Mus musculus Elovl7 (Very long chain fatty acid elongase 7) [Q9D2Y9]

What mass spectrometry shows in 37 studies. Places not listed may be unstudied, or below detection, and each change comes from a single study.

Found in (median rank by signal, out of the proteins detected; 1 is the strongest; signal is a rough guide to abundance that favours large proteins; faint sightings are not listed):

gastric epithelial cells  no. 1400 of 4400 (1 study)
intestinal epithelial cells  no. 2000 of 7300 (1 study)
colon epithelium (Mus musculus with Citrobacter rodentium)  no. 2400 of 6300 (1 study)
colon  no. 3200 of 9400 (2 studies, 2600 to 3700)
brain endothelial cells  no. 2700 of 6400 (2 studies, 2000 to 3300)
stomach  no. 3100 of 8000 (2 studies, 2700 to 3500)
colon epithelial cells  no. 3400 of 6800 (3 studies, 2600 to 4200)
paw skin  no. 3500 of 6900 (2 studies, 2900 to 4100)
kidney  no. 3600 of 7000 (6 studies, 2500 to 4700)
hepatocytes  no. 3600 of 7100 (2 studies, 3400 to 3900)
kidney tubules  no. 3800 of 6600 (1 study)
Paneth cells  no. 3100 of 4600 (1 study)
hepatoma cells  no. 4500 of 8600 (1 study)
embryonic stem cells  no. 3600 of 5600 (1 study)
embryonic fibroblasts  no. 4200 of 6900 (3 studies, 2700 to 6200)
intestine  no. 4800 of 8000 (1 study)
dorsal root ganglion  no. 5200 of 8800 (2 studies, 5000 to 5400)
hippocampus  no. 4700 of 6800 (1 study)
Hepa 1-6 cells  no. 5400 of 7800 (1 study)

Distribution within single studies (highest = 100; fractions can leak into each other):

fractions of 4T1 cells: blebbisomes 100, motile vesicles 88, 2800 g pellet 36, large extracellular vesicles 21, down to small extracellular vesicles 2

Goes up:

EpCAM+ colonic epithelial cells sorted from distal colon of C57BL/6 mice | wild-type C. rodentium-attached cells (6 dpi) vs uninfected | 2.1× (n=3)
EpCAM+ colonic epithelial cells sorted from distal colon of C57BL/6 mice | CRM12 C. rodentium-attached cells (6 dpi) vs uninfected | 2.3× (n=3)
intestinal epithelial cells isolated from the colon of mice | wild-type Citrobacter rodentium infection vs uninfected | 1.7× (n=2)
kidney of male mice | ischemia-reperfusion injury vs sham, both on control diet | 2× (n=3)
kidney of male mice | ischemia-reperfusion injury vs sham, both on methionine-deprived diet | 1.6× (n=3)
pancreas of mice | cerulein-induced acute pancreatitis vs sham | 6.3× (n=6)

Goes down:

mouse Hepa1-6 hepatoma cells | 6-AN/Cys@ZIF-8 (24 h) vs untreated | 2.1× (n=4)
peptidisc membrane protein library from liver of mice | high-fat diet with ethanol in drinking water vs untreated | 2.5× (n=3)
sciatic nerve of 4-week-old male mice | spared nerve injury vs sham surgery, 14 days after | 1.9× (n=6)

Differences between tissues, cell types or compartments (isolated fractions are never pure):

extracellular vesicles from mouse 4T1 breast cancer cells | MoVes vs small EVs | 41× higher (n=3)
extracellular vesicles from mouse 4T1 breast cancer cells | MoVes vs large EVs | 3.6× higher (n=3)
Mus musculus | cranial vs spinal motor neurons, both untreated at 0 h | 2.1× higher (n=2)
Mus musculus membranes | lung vs liver | 610× lower (n=3)